## Neurotensin/neuromedin N (NTS), Homo sapiens

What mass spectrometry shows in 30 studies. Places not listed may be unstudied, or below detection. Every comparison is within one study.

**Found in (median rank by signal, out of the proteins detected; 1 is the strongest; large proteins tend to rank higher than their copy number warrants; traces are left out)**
- ileal organoid cells  rank 6 of 22 (1 study)
- Huh-7 Lunet cells  rank 640 of 2700 (1 study)
- ileum  rank 820 of 3500 (1 study)
- jejunal enterocytes  rank 1200 of 6200 (1 study)
- A549-hACE2 cells  rank 2400 of 6700 (1 study)
- stem cell-derived islets  rank 2100 of 4700 (1 study)
- A549-hACE2 cells (Homo sapiens with Severe acute respiratory syndrome coronavirus 2)  rank 2600 of 6700 (1 study)
- pancreatic duct-like organoids  rank 2100 of 4200 (1 study)
- colon organoids  rank 2900 of 6800 (1 study)
- Huh7 cells (Homo sapiens with Severe acute respiratory syndrome coronavirus 2)  rank 3300 of 7600 (1 study)
- IMR-90 cells  rank 3800 of 7500 (1 study)
- A549 cells (Homo sapiens with Influenza A virus)  rank 3100 of 4600 (1 study)
- jejunal mucosa  rank 3900 of 6400 (1 study)
- 293T cells (Homo sapiens with Severe acute respiratory syndrome coronavirus 2)  rank 4800 of 7600 (1 study)
- 293T cells  rank 4800 of 7600 (1 study)
- hippocampal graft (Homo sapiens with Mus musculus)  rank 4800 of 7600 (1 study)
- A549-ACE2 cells  rank 4400 of 6300 (1 study)
- induced pluripotent stem cells  rank 5400 of 8700 (2 studies, 4400 to 6500)
- iPSC-derived neurons  rank 5000 of 7300 (2 studies, 4500 to 5500)

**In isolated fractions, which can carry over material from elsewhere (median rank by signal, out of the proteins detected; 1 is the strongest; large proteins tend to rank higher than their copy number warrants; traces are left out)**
- Man-13 embryonic stem cells, culture medium  rank 130 of 2300 (1 study)
- pancreatic cancer cells, culture medium  rank 200 of 1300 (1 study)
- pancreatic cancer stem cells, culture medium  rank 340 of 1400 (1 study)
- NCI-H2081 cells, culture medium  rank 350 of 1400 (1 study)
- induced pluripotent stem cells, culture medium  rank 450 of 1600 (1 study)

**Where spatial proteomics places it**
- nucleus (UniProt gives secreted and cytoplasmic vesicle)  NCI-H727 cells

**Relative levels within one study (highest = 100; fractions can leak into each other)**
- PLC/PRF/5 cells 100, Hep3B cells 21, Huh7 cells 1

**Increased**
- PR8 virus with NS1 F103/M106 infection vs mock, in human A549 cells: 1.9× (n=6)
- 1 mM FAC vs untreated, in human Huh7 hepatoma cells: 1.8× (n=4)
- 10 mM FAC vs untreated, in human Huh7 hepatoma cells: 2.6× (n=4)
- 1 mM FAC with copper vs untreated, in human Huh7 hepatoma cells: 1.9× (n=4)
- 10 mM FAC with copper vs untreated, in human Huh7 hepatoma cells: 2.9× (n=4)
- imatinib-resistant ImR vs parental K562, both drug-free, in human K562 chronic myeloid leukemia cells and their imatinib-resistant derivative ImR: 11× (n=4)

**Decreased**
- NS1 G184R vs NS1 G184 virus (F103/M106 background), in human A549 cells: quantified only in FM G184 (n=6)
- NS1 G184R vs NS1 G184 virus (dsRNA-binding mutant, F103/M106 background), in human A549 cells: 2.3× (n=6)
- PRDX6 knockdown vs control siRNA, in human A549 lung carcinoma cells: 5× (n=3)
- SARS-CoV-2 infection (24 h) vs uninfected, in human A549-ACE2 cells: 2.4× (n=2)
- PNPLA3-I148M vs wild-type PNPLA3, in human Hep3B hepatoma cells with endogenous PNPLA3 (HiBiT-tagged): 1.8× (n=8)
- PNPLA3-I148M vs wild-type PNPLA3, both treated with oleic acid for 16 h, in human Hep3B hepatoma cells with endogenous PNPLA3 (HiBiT-tagged): 3.3× (n=8)
- ulcer edge vs paired non-involved tissue, in ileal biopsies from patients with Crohn's disease: 2.4× (n=8)
- Ngn2-induced neurons (18 days) vs hiPSCs, in human hiPSC-derived Ngn2-induced neurons vs human hiPSCs: 3.5× (n=2)
- day 1 vs day 0 of neuronal differentiation, in H9 human embryonic stem cells differentiating into induced neurons by NGN2 induction: 3.7× (n=2)
- day 2 vs day 0 of neuronal differentiation, in H9 human embryonic stem cells differentiating into induced neurons by NGN2 induction: 11× (n=2)
- day 4 vs day 0 of neuronal differentiation, in H9 human embryonic stem cells differentiating into induced neurons by NGN2 induction: 15× (n=2)
- day 6 vs day 0 of neuronal differentiation, in H9 human embryonic stem cells differentiating into induced neurons by NGN2 induction: 17× (n=2); this study has 4 more such comparisons
- H1N1 (MOI 5, 48 h) vs mock infection, in human iPSC-derived (KOLF2.1J) neurons differentiated for 21 days: quantified only in mock 48 h (n=3)
- E6 medium (no FGF2 or TGFβ, 48 h) vs E8 medium, in conditioned culture medium of human Man-13 embryonic stem cells: 4× (n=4)

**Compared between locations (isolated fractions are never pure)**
- Venus-positive (proglucagon-expressing) cells vs Venus-negative cells, in FACS-sorted cells from human ileal organoids with a Venus reporter in the proglucagon gene: 11× higher (n=3)